## SDF2 (Stromal cell-derived factor 2-like protein) in Arabidopsis thaliana [Q93ZE8]

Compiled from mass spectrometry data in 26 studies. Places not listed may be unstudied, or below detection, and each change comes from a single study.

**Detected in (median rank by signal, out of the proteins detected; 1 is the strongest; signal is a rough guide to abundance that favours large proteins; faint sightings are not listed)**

- mature pollen | #650 of 3700 (1 study)
- cultured cells | #1600 of 4700 (2 studies, 640 to 2600)
- cell suspension culture | #1700 of 4800 (1 study)
- root | #1800 of 4800 (3 studies, 1000 to 4500)
- seed | #2400 of 7800 (1 study)
- whole plant | #2400 of 7700 (2 studies, 1600 to 3200)
- leaf | #1900 of 3200 (3 studies, 1400 to 1900)
- seedling | #2700 of 5800 (5 studies, 940 to 3600)
- dry seed | #1900 of 2800 (1 study)

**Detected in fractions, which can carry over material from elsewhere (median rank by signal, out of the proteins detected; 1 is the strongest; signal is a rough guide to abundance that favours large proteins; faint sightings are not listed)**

- leaf nuclei, nuclear extract | #460 of 1600 (1 study)

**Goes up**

- pNHP1 line vs wild type, in leaves of 28-day-old Arabidopsis thaliana plants: 2× (n=3)
- pNHP2 line vs wild type, in leaves of 28-day-old Arabidopsis thaliana plants: 2.1× (n=3)
- 150 mM NaCl for 2 days vs untreated, in Col-0, in seedlings of Arabidopsis thaliana Col-0: 2× (n=3)

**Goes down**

- imbibed (48 h) vs after-ripened seeds, monosomal fraction, in seeds of Arabidopsis thaliana accession Cvi-0: 1.8× (n=3)
- Cvi-0 vs Col-0, imbibed seeds, polysomal fraction, in seeds of Arabidopsis thaliana accession Cvi-0 vs seeds of Arabidopsis thaliana accession Col-0: 2.3× (n=3)
- var1-1 mutant vs wild type, under cold stress at 12 °C, in whole Arabidopsis thaliana plants: quantified only in WT cold (n=3)
- nitrogen starvation vs control with nitrogen, in Arabidopsis thaliana Col-0 plants: 2.1× (n=4)
- carbon starvation vs control with carbon, in atg7 knockout, in Arabidopsis thaliana plants: 1.6× (n=4)
- nitrogen starvation vs control with nitrogen, in atg8 nine-gene mutant, in Arabidopsis thaliana plants: 1.6× (n=4)

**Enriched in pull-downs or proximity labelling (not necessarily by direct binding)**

- SPL-GFP anti-GFP pull-down vs input, in anti-GFP pull-downs from nuclear extracts of induced inflorescences of Arabidopsis thaliana pSPL:SPL-GFP pAP1:AP1-GR ap1 cal plants at 9 days after induction vs nuclear extracts of induced inflorescences of Arabidopsis thaliana pSPL:SPL-GFP pAP1:AP1-GR ap1 cal plants at 9 days after induction: 3.8× (n=4)
- YFP-RH3 pull-down vs untransformed control, Pst DC3000 hrcC- inoculated, in anti-GFP pull-downs from leaves of adult Arabidopsis thaliana plants inoculated with Pseudomonas syringae pv. tomato DC3000 hrcC-: quantified only in RH3 hrcC- (n=3)